**HVO_2879, homolog to ornithine cyclodeaminase in Haloferax volcanii**

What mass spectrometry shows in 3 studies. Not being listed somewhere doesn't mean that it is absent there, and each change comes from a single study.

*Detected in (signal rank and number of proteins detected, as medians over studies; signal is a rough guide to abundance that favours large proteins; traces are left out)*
cultured cells | no. 400 of 2100 (2 studies, 200 to 600)

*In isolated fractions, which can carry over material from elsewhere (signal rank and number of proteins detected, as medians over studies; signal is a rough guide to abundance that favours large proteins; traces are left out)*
cultured cells, soluble fraction | no. 270 of 2200 (1 study)
cultured cells, membranes | no. 460 of 2200 (1 study)